**Pdzd8 (PDZ domain-containing protein 8) in Mus musculus**

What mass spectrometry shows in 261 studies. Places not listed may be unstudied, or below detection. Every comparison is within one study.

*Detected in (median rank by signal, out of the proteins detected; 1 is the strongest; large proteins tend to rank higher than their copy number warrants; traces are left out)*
- abscess interface (Mus musculus with Staphylococcus aureus) — rank 750 of 2200 (1 study)
- MIN6 cells — rank 1400 of 5600 (2 studies, 1000 to 1700)
- CGR8 cells — rank 1500 of 6000 (1 study)
- kidney cortex — rank 840 of 1800 (1 study)
- KP-1 cells — rank 1200 of 3600 (1 study)
- thalamus — rank 2000 of 8800 (1 study)
- spinal cord neural stem cells — rank 1700 of 5400 (1 study)
- testis — rank 2100 of 7200 (6 studies, 1200 to 4800)
- bone marrow inflammatory monocytes — rank 2000 of 6700 (1 study)
- forebrain — rank 2200 of 7600 (1 study)
- colon epithelium (Mus musculus with Citrobacter rodentium) — rank 2100 of 6300 (1 study)
- bone marrow neutrophils — rank 1700 of 4100 (2 studies, 1400 to 2000)
- fibroblasts — rank 2400 of 7900 (1 study)
- NSC-34 cells — rank 2100 of 6300 (1 study)
- embryo head — rank 2400 of 7400 (1 study)
- KPK cells — rank 1700 of 3700 (1 study)
- ML-1 cells — rank 2300 of 7000 (1 study)
- cortical neurons — rank 2400 of 7300 (2 studies)
- femur — rank 2300 of 6200 (1 study)
- lung fibroblasts — rank 2500 of 7100 (1 study)
- E0771 cells — rank 2300 of 6000 (1 study)
- forearm bone — rank 2400 of 6400 (1 study)
- brain endothelial cells — rank 2600 of 7200 (1 study)
- colon epithelial cells — rank 2400 of 5800 (4 studies, 2000 to 2600)
- pelvis — rank 2500 of 6100 (1 study)
- AML12 cells — rank 2400 of 5600 (2 studies, 1700 to 3100)
- lung neutrophils — rank 2100 of 4000 (2 studies, 2000 to 2100)
- frontal cortex — rank 2400 of 5400 (2 studies, 1800 to 3100)
- glomeruli — rank 3300 of 9700 (1 study)
- nucleus pulposus — rank 2200 of 4300 (1 study)
- Hoxb8-derived neutrophils — rank 2100 of 3900 (1 study)
- B16-F10 cells — rank 3000 of 7400 (1 study)
- MEF cells — rank 2500 of 5100 (1 study)
- striatum — rank 2800 of 6100 (6 studies, 1400 to 3300)
- hippocampus — rank 2800 of 5900 (14 studies, middle half 2600 to 3600)
- Ba/F3 cells — rank 2600 of 5300 (2 studies, 2200 to 3100)
- NIH-3T3 cells — rank 3000 of 6800 (3 studies, 2800 to 3700)
- tenocytes — rank 2900 of 6200 (1 study)
- blood progenitor cells — rank 3300 of 8300 (1 study)
- nucleus accumbens — rank 2700 of 5400 (1 study)
- prefrontal cortex — rank 2900 of 6200 (3 studies, 2600 to 3100)
- alveolar macrophages — rank 2300 of 4000 (1 study)
- thoracic aorta — rank 3300 of 7900 (1 study)
- cerebral cortex — rank 3000 of 6500 (6 studies, 1900 to 5000)
- GT1-7 cells — rank 2400 of 4200 (1 study)
- blood myeloid cells — rank 2900 of 6000 (1 study)
- neural retina — rank 2800 of 5300 (1 study)
- Paneth cells (Mus musculus with Salmonella enterica) — rank 2600 of 4600 (1 study)
- muscle stem cells — rank 3100 of 6900 (1 study)
- B cells — rank 3200 of 7000 (2 studies, 2100 to 4300)
- spleen B cells — rank 2900 of 5900 (2 studies, 2800 to 3100)
- retina — rank 3300 of 7300 (3 studies, 2500 to 4400)
- Paneth cells — rank 2600 of 4600 (1 study)
- brain — rank 3000 of 6000 (25 studies, middle half 2400 to 3700)
- dentate gyrus — rank 2700 of 4700 (1 study)
- colon — rank 3900 of 9400 (2 studies, 3800 to 4100)
- glomerulus — rank 3200 of 6300 (3 studies, 1900 to 5300)
- hypothalamus — rank 3200 of 6300 (5 studies, 2500 to 4300)
- cortical astrocytes — rank 3300 of 6500 (1 study)
- bone marrow-derived macrophages — rank 3600 of 7800 (3 studies, 3000 to 5100)
- pancreatic islets — rank 3500 of 7200 (4 studies, 3200 to 3700)
- intestinal epithelial cells — rank 3500 of 7300 (1 study)
- skin fibroblasts — rank 3000 of 5400 (1 study)
- hepatocytes — rank 3700 of 7700 (2 studies)
- embryonic fibroblasts — rank 3500 of 6800 (12 studies, middle half 3100 to 3700)
- podocytes — rank 3600 of 7400 (1 study)
- subcutaneous adipose tissue — rank 4000 of 8700 (1 study)
- pancreatic cancer cells — rank 3600 of 7100 (1 study)
- calvaria — rank 2900 of 4600 (1 study)
- liver endothelial cells — rank 2700 of 4100 (1 study)
- cortex — rank 3500 of 6700 (1 study)
- T cells — rank 3500 of 6800 (2 studies, 2700 to 4400)
- brown adipose tissue — rank 3500 of 6600 (2 studies, 2600 to 4400)
- spermatogonia — rank 3700 of 7300 (1 study)
- Th2 cells — rank 3700 of 7200 (2 studies, 3000 to 4400)
- LLC cells — rank 3200 of 5500 (1 study)
- cerebellum — rank 3600 of 6700 (2 studies, 3500 to 3700)
- kidney glomerulus — rank 4200 of 8800 (1 study)
- small intestine epithelium — rank 3100 of 4900 (1 study)
- liver sinusoidal endothelial cells — rank 3600 of 6500 (1 study)
- Neuro-2a cells — rank 3800 of 7200 (2 studies, 3800 to 3900)
- hippocampal neurons — rank 3900 of 7300 (2 studies, 3500 to 4300)
- activated B cells — rank 4000 of 7800 (2 studies, 3600 to 4300)
- midbrain — rank 3200 of 5100 (1 study)
- dorsal root ganglion — rank 4000 of 7900 (3 studies, 1400 to 4000)
- corpus callosum — rank 3300 of 5100 (2 studies, 2800 to 3800)
- cardiomyocytes — rank 3500 of 5800 (2 studies, 3200 to 3700)
- liver — rank 3700 of 6600 (19 studies, middle half 2900 to 4400)
- visceral adipose tissue — rank 4300 of 8700 (1 study)
- CD8+ T cells — rank 3800 of 6800 (8 studies, middle half 2800 to 4300)
- splenic red pulp macrophages — rank 3700 of 6400 (1 study)
- bEnd.3 cells — rank 3400 of 5300 (2 studies, 3300 to 3600)
- N9 microglia — rank 3800 of 6300 (1 study)
- anterior presomitic mesoderm — rank 4100 of 7500 (1 study)
- heart left ventricle — rank 3400 of 5100 (2 studies, 3200 to 3600)
- lung adenocarcinoma cells — rank 3600 of 5500 (1 study)
- lung — rank 4000 of 7000 (9 studies, middle half 3700 to 4400)
- somites — rank 4200 of 7500 (1 study)
- MutuDC cells — rank 3900 of 6400 (1 study)
- jejunum — rank 4200 of 7600 (2 studies, 3400 to 5000)
- hepatoma cells — rank 4500 of 8600 (1 study)
- immortalized bone marrow-derived macrophages — rank 3500 of 5100 (1 study)
- spinal cord macrophages — rank 4500 of 8400 (1 study)
- spleen — rank 4500 of 8300 (5 studies, 3100 to 4600)
- astrocytes — rank 4100 of 6800 (2 studies, 4000 to 4200)
- lymph node T cells — rank 4100 of 7000 (1 study)
- kidney — rank 4100 of 6700 (5 studies, 2100 to 5700)
- mast cells — rank 4000 of 6600 (1 study)
- bone marrow — rank 4300 of 7600 (2 studies, 4300 to 4400)
- preosteoclasts — rank 3700 of 5600 (1 study)
- small intestine — rank 3900 of 6000 (2 studies, 3400 to 4300)
- pancreas — rank 4300 of 7400 (2 studies, 4100 to 4600)
- sciatic nerve — rank 4200 of 7100 (2 studies, 3800 to 4600)
- B16 cells — rank 3800 of 5600 (1 study)
- MH22a cells — rank 4000 of 6300 (1 study)
- ileum — rank 4000 of 6100 (1 study)
- γδT17 cells — rank 4000 of 6100 (1 study)
- cytotoxic T cells — rank 4100 of 6300 (4 studies, 3100 to 4700)
- cultured microglia — rank 4300 of 7000 (1 study)
- spinal cord stem cell cultures — rank 4600 of 7700 (1 study)
- posterior presomitic mesoderm — rank 4500 of 7400 (1 study)
- LM3 cells — rank 4000 of 5800 (1 study)
- heart — rank 4100 of 6200 (2 studies, 3900 to 4400)
- proximal colon — rank 4100 of 5900 (1 study)
- distal colon — rank 4100 of 6000 (1 study)
- mini-oocytes — rank 4200 of 6000 (1 study)
- CD4+ T cells — rank 4500 of 7100 (3 studies, 3800 to 5000)
- primary neurons — rank 5200 of 9200 (1 study)
- intestine — rank 4800 of 7800 (2 studies, 4500 to 5100)
- thymus — rank 4900 of 8000 (1 study)
- microglia — rank 4600 of 7200 (2 studies, 4600 to 4700)
- embryonic stem cells — rank 4700 of 7500 (2 studies, 4100 to 5400)
- large intestine — rank 4700 of 7300 (1 study)
- IMG microglial cells — rank 5000 of 7700 (2 studies, 4900 to 5000)
- kidney tubules — rank 4600 of 6600 (1 study)
- C2C12 cells — rank 4900 of 7200 (1 study)
- gonadal white adipocytes — rank 5000 of 7600 (1 study)
- round spermatids — rank 4900 of 7000 (1 study)
- BV-2 cells — rank 5600 of 8100 (1 study)

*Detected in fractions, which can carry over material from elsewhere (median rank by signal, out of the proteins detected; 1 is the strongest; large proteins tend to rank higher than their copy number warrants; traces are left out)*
- cerebral cortex, synaptoneurosomes — rank 1400 of 8600 (1 study)
- brain, membranes — rank 1100 of 3900 (1 study)
- bone marrow, membranes — rank 2200 of 8900 (1 study)

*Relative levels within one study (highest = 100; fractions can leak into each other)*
- dorsal spinal cord 100, dorsal root ganglion 60, sciatic nerve 34, paw skin 13
- fractions of neural stem cells: nucleus 100, whole 76, cytosol 41
- fractions of 4T1 cells: blebbisomes 100, 2800 g pellet 85, large extracellular vesicles 71, motile vesicles 39, down to small extracellular vesicles 38

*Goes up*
- CD3/CD28 activation for 48 h vs non-stimulated, empty vector [primary CD4+ T cells from mice transduced with an empty vector]: 1.5x (n=4)
- Lonp1 siRNA knockdown (48 h) vs non-targeting siRNA [immortalized mouse embryonic fibroblasts]: quantified only in LONP1 KD (n=3)
- day 4 neutrophils vs day 0 progenitors, control cells [neutrophils differentiated from mouse Hoxb8 cells for 4 days vs mouse Hoxb8 cell-derived progenitors, before differentiation]: 2.5x (n=3)
- round spermatids vs late diplotene spermatocytes [sorted male germ cells from mouse testis]: 7x (n=3)
- zygotene vs leptotene spermatocytes [sorted male germ cells from mouse testis]: 5.1x (n=3)

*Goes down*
- medium from Atg7 knockout adipocytes vs medium from wild type adipocytes, both on high-fat diet [medium conditioned for 24 h by gonadal white adipose tissue adipocytes from high-fat-diet-fed mice]: 1.9x (n=4)
- 24 h 2D culture of primary hepatocytes vs whole liver [primary hepatocytes isolated from liver of adult male C57BL/6NTac mice and 2D-cultured vs liver of adult male C57BL/6NTac mice]: 2.5x (n=8)
- Mov10l1 conditional knockout vs littermate control [testes of adult mice]: 19x (n=5)
- NHWD870 (4 mg/kg, 3 weeks) vs untreated [testis of six-week-old male C57 mice]: 1.4x (n=3)

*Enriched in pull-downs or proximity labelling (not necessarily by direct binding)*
- FZD4-BioID pull-down vs GFP-BioID pull-down [streptavidin pull-downs of V5-FZD4-BioID from mouse bEnd.3 brain endothelial cells vs streptavidin pull-downs of GFP-BioID from mouse bEnd.3 brain endothelial cells]: 4.8x (n=2)
- TRF2 ChIP vs IgG ChIP [ChIP pull-downs of crosslinked chromatin from mouse R1E embryonic stem cells]: 52x (n=4)
- CLOCK pull-down vs IgG control, ZT7 [chromatin immunoprecipitates from formaldehyde-crosslinked liver of C57BL/6N mice]: quantified only in CLOCK ZT7 (n=4)
- Pdzd8-3xHA knock-in pull-down vs wild-type (untagged) pull-down [anti-HA pull-downs from neocortex of postnatal day 10 mice]: 290x (n=3)
- E2f4 antibody pull-down vs control IgG pull-down, in Trim33 wild-type cells [anti-E2f4 and control IgG immunoprecipitates from mouse p19/Nras cells]: quantified only in WT E2f4 IP (n=3)

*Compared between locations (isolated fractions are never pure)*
- MoVes vs large EVs [extracellular vesicles from mouse 4T1 breast cancer cells]: 2.1x lower (n=3)
- dorsal spinal cord vs dorsal root ganglia [Mus musculus]: 1.7x higher (n=6)
- liver vs brain [Mus musculus]: 1.6x lower (n=2)
- nucleus vs cytosol [mouse neural stem cells]: 2.4x higher (n=4)
- pDC vs cDC1 [Mus musculus]: 3.8x higher (n=4)

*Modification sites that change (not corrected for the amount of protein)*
- S515 phosphorylation (B9EJ80): insulin stimulation vs no insulin, both untreated [3T3-L1 adipocytes differentiated in culture from fibroblasts]: 2.2x higher (n=4)
- S515 phosphorylation (B9EJ80): insulin (100 nM, 10 min) vs no insulin, in control cells [mouse 3T3-L1 adipocytes differentiated in culture]: 1.7x higher (n=6)
- S515 phosphorylation (B9EJ80): insulin (100 nM, 10 min) vs no insulin, in dexamethasone-treated cells [mouse 3T3-L1 adipocytes differentiated in culture]: 1.7x higher (n=4)
- S515 phosphorylation (B9EJ80): insulin (100 nM, 10 min) vs no insulin, in MPQ-treated cells [mouse 3T3-L1 adipocytes differentiated in culture]: 1.7x higher (n=4)
- S515 phosphorylation (B9EJ80): dexamethasone vs untreated, both insulin-stimulated [mouse 3T3-L1 adipocytes differentiated in culture]: 1.8x lower (n=4); this study has 2 more such comparisons
- S515 phosphorylation (B9EJ80): Ybx1 shRNA knockdown vs non-targeting shRNA [mouse Ba/F3 pro-B cells expressing JAK2 V617F]: 2.2x higher (n=4)
- S532 phosphorylation (B9EJ80): dexamethasone vs untreated, both insulin-stimulated [mouse 3T3-L1 adipocytes differentiated in culture]: 1.6x lower (n=4)
- S532 phosphorylation (B9EJ80): dexamethasone vs untreated, both unstimulated [mouse 3T3-L1 adipocytes differentiated in culture]: 2x lower (n=4)
- S532 phosphorylation (B9EJ80): JAK2 V617F vs wild-type JAK2, both untreated [mouse Ba/F3 pro-B cells expressing JAK2]: 2.1x lower (n=4)
- S532 phosphorylation (B9EJ80): day 3 vs day 1 after plating, Erk1 R84H [mouse NIH3T3 cell clones stably expressing human Erk1]: 1.8x lower (n=3)
- S960 phosphorylation (B9EJ80): insulin (100 nM, 10 min) vs no insulin, in MPQ-treated cells [mouse 3T3-L1 adipocytes differentiated in culture]: 2.9x lower (n=4)
- S960 phosphorylation (B9EJ80): dexamethasone vs untreated, both unstimulated [mouse 3T3-L1 adipocytes differentiated in culture]: 1.8x lower (n=4)
- S960 phosphorylation (B9EJ80): TrkC D240A;D242A knock-in vs wild type [cortex of 4-6 week-old mice]: 1.4x higher (n=4)
- S968 phosphorylation (B9EJ80): insulin (100 nM, 10 min) vs no insulin, in control cells [mouse 3T3-L1 adipocytes differentiated in culture]: 3.4x higher (n=6)
- S968 phosphorylation (B9EJ80): insulin (100 nM, 10 min) vs no insulin, in dexamethasone-treated cells [mouse 3T3-L1 adipocytes differentiated in culture]: 1.6x higher (n=4)
- S968 phosphorylation (B9EJ80): insulin (100 nM, 10 min) vs no insulin, in TNF-treated cells [mouse 3T3-L1 adipocytes differentiated in culture]: 4.2x higher (n=4)
- S968 phosphorylation (B9EJ80): insulin (100 nM, 10 min) vs no insulin, in MPQ-treated cells [mouse 3T3-L1 adipocytes differentiated in culture]: 2.9x higher (n=4); this study has 2 more such comparisons
- S968 phosphorylation (B9EJ80): day 3 vs day 1 after plating, Erk1 R84H [mouse NIH3T3 cell clones stably expressing human Erk1]: 4.9x higher (n=3)
- S973 phosphorylation (B9EJ80): insulin (100 nM, 10 min) vs no insulin, in control cells [mouse 3T3-L1 adipocytes differentiated in culture]: 3.5x higher (n=6)
- S973 phosphorylation (B9EJ80): insulin (100 nM, 10 min) vs no insulin, in dexamethasone-treated cells [mouse 3T3-L1 adipocytes differentiated in culture]: 1.6x higher (n=4)
- S973 phosphorylation (B9EJ80): insulin (100 nM, 10 min) vs no insulin, in TNF-treated cells [mouse 3T3-L1 adipocytes differentiated in culture]: 4.3x higher (n=4)
- S973 phosphorylation (B9EJ80): insulin (100 nM, 10 min) vs no insulin, in MPQ-treated cells [mouse 3T3-L1 adipocytes differentiated in culture]: 3.2x higher (n=4); this study has 3 more such comparisons
- S973 phosphorylation (B9EJ80): day 3 vs day 1 after plating, Erk1 R84H [mouse NIH3T3 cell clones stably expressing human Erk1]: 4.3x higher (n=3)
- S982 phosphorylation (B9EJ80): EPO vs untreated, wild-type JAK2 [mouse Ba/F3 pro-B cells expressing JAK2]: 2.4x higher (n=4)
- S982 phosphorylation (B9EJ80): ruxolitinib and EPO vs EPO alone, wild-type JAK2 [mouse Ba/F3 pro-B cells expressing JAK2]: 2.8x lower (n=4)
- S982 phosphorylation (B9EJ80): 450 mOsm/l medium vs 350 mOsm/l control, both at 37 °C [quiescent primary lung fibroblasts from mice, grown to confluence in culture]: 1.9x lower (n=2)
- T964 phosphorylation (B9EJ80): insulin (100 nM, 10 min) vs no insulin, in MPQ-treated cells [mouse 3T3-L1 adipocytes differentiated in culture]: 2.3x lower (n=4)